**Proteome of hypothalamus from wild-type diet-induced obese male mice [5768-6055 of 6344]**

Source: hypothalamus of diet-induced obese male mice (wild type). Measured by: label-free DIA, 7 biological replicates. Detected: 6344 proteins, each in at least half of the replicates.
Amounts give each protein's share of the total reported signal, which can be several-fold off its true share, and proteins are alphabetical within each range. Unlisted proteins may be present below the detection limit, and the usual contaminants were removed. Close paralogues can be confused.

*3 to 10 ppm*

| gene name | accession | protein name |
| --- | --- | --- |
| Abcc4 | E9Q236 | ATP-binding cassette sub-family C member 4 |
| Abhd5 | Q9DBL9 | 1-acylglycerol-3-phosphate O-acyltransferase ABHD5 |
| Adam9 | Q61072 | Disintegrin and metalloproteinase domain-containing protein 9 |
| Agps | Q8C0I1 | Alkyldihydroxyacetonephosphate synthase, peroxisomal |
| Ahctf1 | Q8CJF7 | Protein ELYS |
| Ahsa2 | Q8N9S3 | Activator of 90 kDa heat shock protein ATPase homolog 2 |
| Akap13 | E9Q394 | A-kinase anchor protein 13 |
| Akap8l | Q9R0L7 | A-kinase anchor protein 8-like |
| Akr1b8 | P45377 | Aldose reductase-related protein 2 |
| Akt1 | P31750 | RAC-alpha serine/threonine-protein kinase |
| Alg14 | Q9D081 | UDP-N-acetylglucosamine transferase subunit ALG14 |
| Alk | P97793 | ALK tyrosine kinase receptor |
| Alkbh8 | Q80Y20 | tRNA (carboxymethyluridine(34)-5-O)-methyltransferase ALKBH8 |
| Ankrd49 | Q8VE42 | Ankyrin repeat domain-containing protein 49 |
| Anxa1 | P10107 | Annexin A1 |
| Aox1 | G3X8P9 | Isoform of O54754, Aldehyde oxidase 1 |
| Aox3 | G3X982 | Aldehyde oxidase 3 |
| Ap4b1 | Q9WV76 | AP-4 complex subunit beta-1 |
| Ap4m1 | Q9JKC7 | AP-4 complex subunit mu-1 |
| Apbb2 | Q9DBR4 | Amyloid beta precursor protein binding family B member 2 |
| Apom | Q9Z1R3 | Apolipoprotein M |
| Aprt | P08030 | Adenine phosphoribosyltransferase |
| Arid2 | E9Q7E2 | AT-rich interactive domain-containing protein 2 |
| Arnt2 | Q61324 | Aryl hydrocarbon receptor nuclear translocator 2 |
| Asb13 | Q8VBX0 | Ankyrin repeat and SOCS box protein 13 |
| Asic2 | Q925H0 | Acid-sensing ion channel 2 |
| Atg2a | Q6P4T0 | Autophagy-related protein 2 homolog A |
| Atp11a | P98197 | Phospholipid-transporting ATPase IH |
| Atpif1 | E9PV44 | Isoform of O35143, ATP synthase F1 subunit epsilon |
| Aup1 | P70295 | Lipid droplet-regulating VLDL assembly factor AUP1 |
| Azgp1 | Q64726 | Zinc-alpha-2-glycoprotein |
| Bbox1 | Q924Y0 | Gamma-butyrobetaine dioxygenase |
| Bbs9 | Q811G0 | Protein PTHB1 |
| Bloc1s1 | O55102 | Biogenesis of lysosome-related organelles complex 1 subunit 1 |
| Brd7 | O88665 | Bromodomain-containing protein 7 |
| Bzw2 | Q91VK1 | eIF5-mimic protein 1 |
| C2cd2 | E9Q3C1 | C2 domain-containing protein 2 |
| C4b | P01029 | Complement C4-B |
| Ca7 | Q9ERQ8 | Carbonic anhydrase 7 |
| Cachd1 | Q6PDJ1 | VWFA and cache domain-containing protein 1 |
| Casc3 | Q8K3W3 | Protein CASC3 |
| Cav2 | Q9WVC3 | Caveolin-2 |
| Ccdc149 | F6V035 | Isoform of F6V035, Coiled-coil domain-containing 149 |
| Ccdc43 | Q9CR29 | Coiled-coil domain-containing protein 43 |
| Ccnt1 | Q9QWV9 | Cyclin-T1 |
| Cd109 | Q8R422 | CD109 antigen |
| Cdk11b | P24788 | Cyclin-dependent kinase 11B |
| Cdk4 | P30285 | Cyclin-dependent kinase 4 |
| Cdk8 | Q8R3L8 | Cyclin-dependent kinase 8 |
| Cdkal1 | Q91WE6 | Threonylcarbamoyladenosine tRNA methylthiotransferase |
| Cdkn2aip | Q8BI72 | CDKN2A-interacting protein |
| Cdkn2d | Q60773 | Cyclin-dependent kinase 4 inhibitor D |
| Cemip2 | Q5FWI3 | Cell surface hyaluronidase |
| Cfi | Q61129 | Complement factor I |
| Chil3 | O35744 | Chitinase-like protein 3 |
| Cmc1 | Q9CPZ8 | COX assembly mitochondrial protein homolog |
| Cnnm4 | Q69ZF7 | Metal transporter CNNM4 |
| Cobll1 | Q3UMF0 | Cordon-bleu protein-like 1 |
| Col12a1 | Q60847 | Collagen alpha-1(XII) chain |
| Col6a1 | Q04857 | Collagen alpha-1(VI) chain |
| Cox17 | P56394 | Cytochrome c oxidase copper chaperone |
| Cox4i2 | Q91W29 | Cytochrome c oxidase subunit 4 isoform 2, mitochondrial |
| Cox7a1 | P56392 | Cytochrome c oxidase subunit 7A1, mitochondrial |
| Ctr9 | Q62018 | RNA polymerase-associated protein CTR9 homolog |
| Cyp27a1 | Q9DBG1 | Sterol 26-hydroxylase, mitochondrial |
| Cyp2d26 | Q8CIM7 | Cytochrome P450 2D26 |
| Cyp4f14 | Q9EP75 | Leukotriene-B4 omega-hydroxylase 3 |
| Deptor | Q570Y9 | DEP domain-containing mTOR-interacting protein |
| Dhrsx | Q8VBZ0 | Polyprenol dehydrogenase |
| Dido1 | Q8C9B9 | Death-inducer obliterator 1 |
| Dipk1b | Q99ML4 | Divergent protein kinase domain 1B |
| Dock8 | Q8C147 | Dedicator of cytokinesis protein 8 |
| Dop1a | Q8BL99 | Protein DOP1A |
| Ecm1 | Q61508 | Extracellular matrix protein 1 |
| Eif2d | Q61211 | Eukaryotic translation initiation factor 2D |
| Emc10 | Q3TAS6 | ER membrane protein complex subunit 10 |
| Epm2a | Q9WUA5 | Laforin |
| Esam | Q925F2 | Endothelial cell-selective adhesion molecule |
| F12 | Q80YC5 | Coagulation factor XII |
| F13b | Q07968 | Coagulation factor XIII B chain |
| Fam114a1 | Q9D281 | Protein Noxp20 |
| Fam177a1 | Q8BR63 | Protein FAM177A1 |
| Fam234b | Q8BYI8 | Protein FAM234B |
| Farp2 | Q91VS8 | FERM, ARHGEF and pleckstrin domain-containing protein 2 |
| Fbxl18 | E9PYR1 | F-box domain-containing protein |
| Fcgr2 | P08101 | Low affinity immunoglobulin gamma Fc region receptor II |
| Fcho2 | Q3UQN2 | F-BAR domain only protein 2 |
| Fer | P70451 | Tyrosine-protein kinase Fer |
| Fermt3 | Q8K1B8 | Fermitin family homolog 3 |
| Fgd1 | P52734 | FYVE, RhoGEF and PH domain-containing protein 1 |
| Fgd5 | Q80UZ0 | FYVE, RhoGEF and PH domain-containing protein 5 |
| Fibcd1 | A2AV25 | Fibrinogen C domain-containing protein 1 |
| Fkbp11 | Q9D1M7 | Peptidyl-prolyl cis-trans isomerase FKBP11 |
| Flnc | Q8VHX6 | Filamin-C |
| Foxp1 | A0A0R4J1H9 | Isoform of P58462, Fork-head domain-containing protein |
| Frmpd4 | A2AFR3 | FERM and PDZ domain-containing protein 4 |
| Fryl | F8VQ05 | FRY-like transcription coactivator |
| Gab1 | Q9QYY0 | GRB2-associated-binding protein 1 |
| Galm | Q8K157 | Galactose mutarotase |
| Ganc | Q8BVW0 | Neutral alpha-glucosidase C |
| Gas2 | P11862 | Growth arrest-specific protein 2 |
| Gatad2a | Q8CHY6 | Transcriptional repressor p66 alpha |
| Gcc1 | Q9D4H2 | GRIP and coiled-coil domain-containing protein 1 |
| Gldc | Q91W43 | Glycine dehydrogenase (decarboxylating), mitochondrial |
| Glrx5 | Q80Y14 | Glutaredoxin-related protein 5, mitochondrial |
| Gm19935 | A0A1B0GSF9 | Predicted gene, 19935 |
| Gm2a | Q60648 | Ganglioside GM2 activator |
| Golga4 | Q91VW5 | Golgin subfamily A member 4 |
| Golim4 | D3YVW2 | Isoform of Q8BXA1, Golgi integral membrane protein 4 |
| Gpam | Q61586 | Glycerol-3-phosphate acyltransferase 1, mitochondrial |
| Gpkow | Q56A08 | G-patch domain and KOW motifs-containing protein |
| Gprin2 | A0A2I3BRN2 | GRIN_C domain-containing protein |
| Gramd2b | Q6PEM6 | GRAM domain-containing protein 2B |
| Gtpbp3 | Q923K4 | 5-taurinomethyluridine-[tRNA] synthase subunit GTPB3, mitochondrial |
| H2-K1 | P01901 | H-2 class I histocompatibility antigen, K-B alpha chain |
| H2bc21 | Q64524 | Histone H2B type 2-E |
| H3-5/H3-3a | P02301 | Histone H3.3C |
| H6pd | Q8CFX1 | GDH/6PGL endoplasmic bifunctional protein |
| Hbq1b | Q3U0A6 | GLOBIN domain-containing protein |
| Herc2 | Q4U2R1 | E3 ubiquitin-protein ligase HERC2 |
| Hmox1 | P14901 | Heme oxygenase 1 |
| Idnk | Q8R0J8 | Probable gluconokinase |
| Ifi47 | Q61635 | IRG-type G domain-containing protein |
| Ifit3 | Q64345 | Interferon-induced protein with tetratricopeptide repeats 3 |
| Ift172 | Q6VH22 | Intraflagellar transport protein 172 homolog |
| Ift56 | Q8BS45 | Intraflagellar transport protein 56 |
| Ift81 | O35594 | Intraflagellar transport protein 81 homolog |
| Igkv1-135 | A0A0B4J1H7 | Ig-like domain-containing protein |
| Igkv5-39 | A0A075B5M7 | Ig-like domain-containing protein |
| Inhca | Q9DBD0 | Inhibitor of carbonic anhydrase |
| Inpp5b | Q8K337 | Type II inositol 1,4,5-trisphosphate 5-phosphatase |
| Ints4 | Q8CIM8 | Integrator complex subunit 4 |
| Ints6 | Q6PCM2 | Integrator complex subunit 6 |
| Iqgap2 | Q3UQ44 | Ras GTPase-activating-like protein IQGAP2 |
| Irak1 | Q62406 | Interleukin-1 receptor-associated kinase 1 |
| Irs1 | P35569 | Insulin receptor substrate 1 |
| Itgb5 | O70309 | Integrin beta-5 |
| Jph1 | Q9ET80 | Junctophilin-1 |
| Kcmf1 | Q80UY2 | E3 ubiquitin-protein ligase KCMF1 |
| Kcnc4 | Q8R1C0 | Voltage-gated potassium channel KCNC4 |
| Keap1 | Q9Z2X8 | Kelch-like ECH-associated protein 1 |
| Klkb1 | P26262 | Plasma kallikrein |
| Kng2 | Q6S9I0 | Isoform of Q6S9I3, Kininogen 2 |
| Krt18 | P05784 | Keratin, type I cytoskeletal 18 |
| Krt19 | P19001 | Keratin, type I cytoskeletal 19 |
| Kti12 | Q9D1R2 | Protein KTI12 homolog |
| Lcat | P16301 | Phosphatidylcholine-sterol acyltransferase |
| Lgals8 | Q9JL15 | Galectin-8 |
| Lmcd1 | Q8VEE1 | LIM and cysteine-rich domains protein 1 |
| Lpcat2 | Q8BYI6 | Lysophosphatidylcholine acyltransferase 2 |
| Lpin2 | Q99PI5 | Phosphatidate phosphatase LPIN2 |
| Lrfn5 | Q8BXA0 | Leucine-rich repeat and fibronectin type-III domain-containing protein 5 |
| Lrrc24 | Q8BHA1 | Leucine-rich repeat-containing protein 24 |
| Lum | P51885 | Lumican |
| Manea | Q6NXH2 | Glycoprotein endo-alpha-1,2-mannosidase |
| Mau2 | Q9D2X5 | MAU2 chromatid cohesion factor homolog |
| Med1 | Q925J9 | Mediator of RNA polymerase II transcription subunit 1 |
| MGI:1924672 | Q9CWB7 | Glutaredoxin-like protein C5orf63 homolog |
| Mocs1 | Q5RKZ7 | Molybdenum cofactor biosynthesis protein 1 |
| Mpp7 | G5E8S8 | Isoform of Q8BVD5, MAGUK p55 subfamily member 7 |
| Mrc1 | Q61830 | Macrophage mannose receptor 1 |
| Msh2 | P43247 | DNA mismatch repair protein Msh2 |
| Mtg1 | Q8R2R6 | Mitochondrial ribosome-associated GTPase 1 |
| Mtrex | Q9CZU3 | Exosome RNA helicase MTR4 |
| Mtrf1l | Q8BJU9 | Peptide chain release factor 1-like, mitochondrial |
| Mtus2 | Q3UHD3 | Microtubule-associated tumor suppressor candidate 2 homolog |
| Mup1 | P11588 | Major urinary protein 1 |
| Nacad | Q5SWP3 | NAC-alpha domain-containing protein 1 |
| Nadk | P58058 | NAD kinase |
| Nat8f1 | E9PUL7 | Isoform of Q9JIZ0, N-acetyltransferase 8 (GCN5-related) family member 1 |
| Ndc1 | Q8VCB1 | Nucleoporin NDC1 |
| Nectin2 | P32507 | Nectin-2 |
| Nek1 | P51954 | Serine/threonine-protein kinase Nek1 |
| Nek3 | Q9R0A5 | Serine/threonine-protein kinase Nek3 |
| Nelfe | P19426 | Negative elongation factor E |
| Nfib | P97863 | Nuclear factor 1 B-type |
| Nfix | Q3TYK3 | Isoform of P70257, Nuclear factor 1 |
| Nhp2 | Q9CRB2 | H/ACA ribonucleoprotein complex subunit 2 |
| Nhsl1 | Q8CAF4 | NHS-like protein 1 |
| Nmnat1 | Q9EPA7 | Nicotinamide/nicotinic acid mononucleotide adenylyltransferase 1 |
| Notch2 | O35516 | Neurogenic locus notch homolog protein 2 |
| Nrip3 | Q9JJR9 | Nuclear receptor-interacting protein 3 |
| Nsrp1 | Q5NCR9 | Nuclear speckle splicing regulatory protein 1 |
| Nt5c1a | A3KFX0 | Cytosolic 5'-nucleotidase 1A |
| Nubp1 | Q9R060 | Cytosolic Fe-S cluster assembly factor NUBP1 |
| Nudt15 | Q8BG93 | Nucleotide triphosphate diphosphatase NUDT15 |
| Os9 | Q8K2C7 | Protein OS-9 |
| Osbp2 | Q5QNQ6 | Oxysterol-binding protein 2 |
| Otud7a | Q8R554 | OTU domain-containing protein 7A |
| Pde8b | E9Q4S1 | High affinity cAMP-specific and IBMX-insensitive 3',5'-cyclic phosphodiesterase 8B |
| Pecam1 | Q08481 | Platelet endothelial cell adhesion molecule |
| Pes1 | Q9EQ61 | Pescadillo homolog |
| Pex13 | Q9D0K1 | Peroxisomal membrane protein PEX13 |
| Pex3 | Q9QXY9 | Peroxisomal biogenesis factor 3 |
| Pgm5 | Q8BZF8 | Phosphoglucomutase-like protein 5 |
| Phactr3 | Q8BYK5 | Phosphatase and actin regulator 3 |
| Phip | Q8VDD9 | PH-interacting protein |
| Phlda3 | Q9WV95 | Pleckstrin homology-like domain family A member 3 |
| Plin5 | Q8BVZ1 | Perilipin-5 |
| Pml | Q60953 | Protein PML |
| Ppfibp2 | O35711 | Liprin-beta-2 |
| Ppil2 | Q9D787 | RING-type E3 ubiquitin-protein ligase PPIL2 |
| Ppm1k | Q8BXN7 | Protein phosphatase Mn(2+)-dependent 1K |
| Ppp4r1 | Q8K2V1 | Serine/threonine-protein phosphatase 4 regulatory subunit 1 |
| Prpf40b | Q80W14 | Pre-mRNA-processing factor 40 homolog B |
| Psme3ip1 | Q91WE2 | PSME3-interacting protein |
| Pus7 | Q91VU7 | Pseudouridylate synthase 7 homolog |
| Qpctl | Q8BH73 | Glutaminyl-peptide cyclotransferase-like protein |
| Qprt | Q91X91 | Nicotinate-nucleotide pyrophosphorylase [carboxylating] |
| Rad50 | P70388 | DNA repair protein RAD50 |
| Rbm27 | Q5SFM8 | RNA-binding protein 27 |
| Rgcc | Q9DBX1 | Regulator of cell cycle RGCC |
| Rgn | Q64374 | Regucalcin |
| Riok3 | Q9DBU3 | Serine/threonine-protein kinase RIO3 |
| Riox2 | Q8CD15 | Ribosomal oxygenase 2 |
| Ripk1 | Q60855 | Receptor-interacting serine/threonine-protein kinase 1 |
| Rnf149 | Q3U2C5 | E3 ubiquitin-protein ligase RNF149 |
| Rnpc3 | Q3UZ01 | RNA-binding region-containing protein 3 |
| Rpain | Q9CWY9 | RPA-interacting protein |
| Rpf2 | Q9JJ80 | Ribosome production factor 2 homolog |
| Rpusd4 | Q9CWX4 | Pseudouridylate synthase RPUSD4, mitochondrial |
| Ryr3 | A2AGL3 | Ryanodine receptor 3 |
| S100a11 | P50543 | Protein S100-A11 |
| Scn8a | Q9WTU3 | Sodium channel protein type 8 subunit alpha |
| Sdc4 | O35988 | Syndecan-4 |
| Senp7 | Q8BUH8 | Sentrin-specific protease 7 |
| Serhl | Q9EPB5 | Serine hydrolase-like protein |
| Serpina3n | G3X8T9 | Isoform of Q91WP6, Serine protease inhibitor A3N |
| Serpina6 | Q06770 | Corticosteroid-binding globulin |
| Sfr1 | Q8BP27 | Swi5-dependent recombination DNA repair protein 1 homolog |
| Sgsm2 | Q80U12 | Small G protein signaling modulator 2 |
| Shf | A2AQ87 | Isoform of Q8CG80, SH2 domain-containing protein |
| Shmt1 | P50431 | Serine hydroxymethyltransferase, cytosolic |
| Sirt4 | Q8R216 | NAD-dependent protein lipoamidase sirtuin-4, mitochondrial |
| Slc25a15 | Q9WVD5 | Mitochondrial ornithine transporter 1 |
| Slc6a5 | A0A140LHI9 | Isoform of Q761V0, Sodium- and chloride-dependent glycine transporter 2 |
| Slitrk4 | Q810B8 | SLIT and NTRK-like protein 4 |
| Smox | Q99K82 | Spermine oxidase |
| Snx14 | Q8BHY8 | Sorting nexin-14 |
| Son | Q9QX47 | Protein SON |
| Spag7 | Q7TNE3 | Sperm-associated antigen 7 |
| Sqle | P52019 | Squalene monooxygenase |
| Ssu72 | Q9CY97 | RNA polymerase II subunit A C-terminal domain phosphatase SSU72 |
| Stab1 | Q8R4Y4 | Stabilin-1 |
| Stard13 | Q923Q2 | StAR-related lipid transfer protein 13 |
| Stard5 | Q9EPQ7 | StAR-related lipid transfer protein 5 |
| Stx5 | Q8K1E0 | Syntaxin-5 |
| Sult1a1 | E9QNL5 | Isoform of P52840, Sulfotransferase |
| Swap70 | Q6A028 | Switch-associated protein 70 |
| Tanc1 | Q0VGY8 | Protein TANC1 |
| Tbc1d1 | Q60949 | TBC1 domain family member 1 |
| Tgfa | P48030 | Protransforming growth factor alpha |
| Tgoln1 | Q62313 | Trans-Golgi network integral membrane protein 1 |
| Thada | A8C756 | tRNA (32-2'-O)-methyltransferase regulator THADA |
| Thumpd1 | Q99J36 | THUMP domain-containing protein 1 |
| Tm9sf1 | Q9DBU0 | Transmembrane 9 superfamily member 1 |
| Tmem161b | Q8C2L6 | Transmembrane protein 161B |
| Tmem263 | Q9DAM7 | Transmembrane protein 263 |
| Tmem38a | Q3TMP8 | Trimeric intracellular cation channel type A |
| Tnni2 | A0A1B0GRY8 | Isoform of P13412, Troponin I, fast skeletal muscle |
| Tnxb | A0A5F8MPH8 | Tenascin XB |
| Top3b | Q9Z321 | DNA topoisomerase 3-beta-1 |
| Tp53bp2 | Q8CG79 | Apoptosis-stimulating of p53 protein 2 |
| Traf6 | P70196 | TNF receptor-associated factor 6 |
| Trim26 | Q99PN3 | Tripartite motif-containing protein 26 |
| Trip6 | Q9Z1Y4 | Thyroid receptor-interacting protein 6 |
| Trmt11 | Q9CWH5 | tRNA (guanine(10)-N(2))-methyltransferase TRMT11 |
| Trmt1l | A2RSY6 | tRNA (guanine(27)-N(2))-dimethyltransferase |
| Ttc4 | Q8R3H9 | Tetratricopeptide repeat protein 4 |
| Ttn | A2ASS6 | Titin |
| Ttpa | Q8BWP5 | Alpha-tocopherol transfer protein |
| Txlng | Q8BHN1 | Gamma-taxilin |
| Txnrd3 | Q99MD6 | Thioredoxin reductase 3 |
| Ubr5 | Q80TP3 | E3 ubiquitin-protein ligase UBR5 |
| Usf1/Usf2 | Q61069 | Upstream stimulatory factor 1 |
| Usp34 | Q6ZQ93 | Ubiquitin carboxyl-terminal hydrolase 34 |
| Usp54 | Q8BL06 | Ubiquitin carboxyl-terminal hydrolase 54 |
| Wdr59 | Q8C0M0 | GATOR2 complex protein WDR59 |
| Wdtc1 | Q80ZK9 | WD and tetratricopeptide repeats protein 1 |
| Wwc1 | Q5SXA9 | Protein KIBRA |
| Xaf1 | Q5NBU8 | XIAP-associated factor 1 |
| Zc3h7b | F8VPP8 | Zinc finger CCCH type-containing 7B |
| Zc3hav1 | D3Z5I1 | Isoform of Q3UPF5, Zinc finger CCCH-type antiviral protein 1 |
| Zfand2b | Q91X58 | AN1-type zinc finger protein 2B |
| Zfhx3 | E9QMD3 | Isoform of Q61329, Zinc finger homeobox protein 3 |
| Zfx | P17012 | Zinc finger X-chromosomal protein |
| Zhx3 | Q8C0Q2 | Zinc fingers and homeoboxes protein 3 |
| Znf592 | Q8BHZ4 | Zinc finger protein 592 |